# Homo sapiens SLC15A2, Solute carrier family 15 member 2

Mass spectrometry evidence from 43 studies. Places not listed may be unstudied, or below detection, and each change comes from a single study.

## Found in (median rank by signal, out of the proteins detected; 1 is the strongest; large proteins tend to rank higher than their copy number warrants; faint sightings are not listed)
- diffuse intrinsic pontine glioma cells: #120 of 2600 (1 study)
- uterine fluid: #560 of 2400 (1 study)
- anterior lens capsule: #1300 of 5500 (1 study)
- sperm: #1600 of 6800 (2 studies, 780 to 2400)
- nasal epithelium ALI culture: #1500 of 4300 (1 study)
- olfactory bulb: #1400 of 3300 (1 study)
- nasal epithelium ALI culture (Homo sapiens with Severe acute respiratory syndrome coronavirus 2): #1600 of 4300 (1 study)
- differentiated neural progenitor cells: #2000 of 5900 (1 study)
- bronchoalveolar lavage fluid: #1100 of 1800 (1 study)
- urine: #1300 of 2000 (2 studies, 860 to 1700)
- tear fluid: #1600 of 3200 (2 studies, 1500 to 1700)
- CA1 region of hippocampus: #2200 of 5300 (1 study)
- white matter: #2800 of 6900 (1 study)
- brain: #2700 of 5500 (2 studies, 1800 to 3500)
- temporal cortex: #2500 of 4800 (2 studies, 2400 to 2600)
- entorhinal cortex: #2500 of 4800 (1 study)
- frontal cortex: #2700 of 5500 (2 studies, 1500 to 3800)
- prefrontal cortex: #3600 of 8500 (1 study)
- cerebral cortex: #3000 of 5600 (3 studies, 2100 to 3100)
- LGG275 astrocytoma cells: #3000 of 5300 (1 study)
- cerebellum: #2500 of 3700 (1 study)
- perirhinal cortex: #3200 of 4900 (1 study)
- Ishikawa cells: #4200 of 6800 (1 study)
- hippocampal graft (Homo sapiens with Mus musculus): #4800 of 7600 (1 study)
- Ewing sarcoma cells: #5000 of 7300 (1 study)

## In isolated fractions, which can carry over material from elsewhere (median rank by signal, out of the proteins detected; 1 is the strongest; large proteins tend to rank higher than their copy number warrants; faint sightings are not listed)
- nasal epithelial cells, mucus: #130 of 4000 (1 study)
- bronchial epithelial cells, mucus: #210 of 4000 (1 study)
- MCF10A cells, extracellular vesicles: #340 of 2100 (1 study)
- urine, extracellular vesicles: #330 of 1500 (3 studies, 280 to 470)
- amniotic fluid, extracellular vesicles: #520 of 3400 (3 studies, 340 to 1000)

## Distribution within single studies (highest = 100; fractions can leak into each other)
- HCC1187 cells 100, HCC70 cells 47, BT-549 cells 17, HCC1954 cells 16, down to MCF7 cells 12

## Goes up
- extracellular vesicles isolated from human amniotic fluid | term vs second trimester gestation | 5x (n=6)
- laser-capture microdissected dentate gyrus of human hippocampus | semantic dementia vs non-demented controls | 1.9x (n=15)
- human high-grade serous ovarian cancer cells | BCL2 inhibitor (72 h) vs DMSO | 2.6x (n=3)
- human ReNcell neural stem cells differentiated into neurons | day 3 vs day 0 of neuronal induction, 2D culture | 4.1x (n=2)
- human ReNcell neural stem cells differentiated into neurons | day 8 vs day 0 of neuronal induction, 2D culture | 5.7x (n=2)
- human ReNcell neural stem cells differentiated into neurons | day 18 vs day 0 of neuronal induction, 2D culture | 3.8x (n=2)
- human ReNcell neural stem cells differentiated into neurons | day 3 vs day 0 of neuronal induction, 3D culture | 3.7x (n=2); this study has 2 more such comparisons
- urine of adult people | CKD stage 3 vs healthy controls | 9.9x (n=6)
- urine of adult people | CKD stage 5 vs healthy controls | 17x (n=6)
- urine of adult people | CKD stage 5 vs CKD stage 1 | 9.5x (n=9)
- human VCaP prostate cancer cells after 2 days in hormone-deprived medium | 1 nM R1881 for 28 h vs DMSO | quantified only in R1881 28 h (n=3)

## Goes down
- small extracellular vesicles from the supernatant of human iPSC-derived astrocytes | TNFα and IL-1β stimulation (14 days) vs unstimulated | 4.3x (n=5)
- early-stage non-small cell lung cancer tumours | squamous cell carcinoma vs adenocarcinoma | 1.5x (n=32)
- early-stage non-small cell lung cancer tumours | large cell carcinoma vs adenocarcinoma | 1.7x (n=22)

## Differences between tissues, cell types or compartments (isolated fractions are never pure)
- cortical brain tissue of healthy adult humans | isolated cerebral vessels vs bulk cortical tissue | 3.7x lower (n=4)